Scribble planar cell polarity protein (SCRIB), Sus scrofa

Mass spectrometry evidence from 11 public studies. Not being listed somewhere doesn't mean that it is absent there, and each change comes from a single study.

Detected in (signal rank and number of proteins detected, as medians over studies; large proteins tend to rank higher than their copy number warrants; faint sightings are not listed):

anterior pituitary cells [no. 770 of 6400 (1 study)]
pancreatic ductal organoids [no. 1200 of 8300 (1 study)]
endometrium [no. 1800 of 5100 (1 study)]
pancreas [no. 2300 of 6500 (2 studies, 2000 to 2700)]
proximal colon [no. 1800 of 3500 (1 study)]
lung [no. 2300 of 6100 (1 study)]
lung [no. 2100 of 4600 (1 study)]
ileum [no. 1800 of 3300 (1 study)]
jejunum [no. 2000 of 3500 (1 study)]
kidney [no. 2000 of 3300 (1 study)]
liver [no. 3000 of 5600 (1 study)]

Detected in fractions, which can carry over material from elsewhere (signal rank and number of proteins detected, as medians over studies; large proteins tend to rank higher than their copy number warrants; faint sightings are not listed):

gastric parietal cells, stimulation-associated vesicles [no. 290 of 2400 (1 study)]
gastric parietal cells, tubulovesicles [no. 470 of 2400 (1 study)]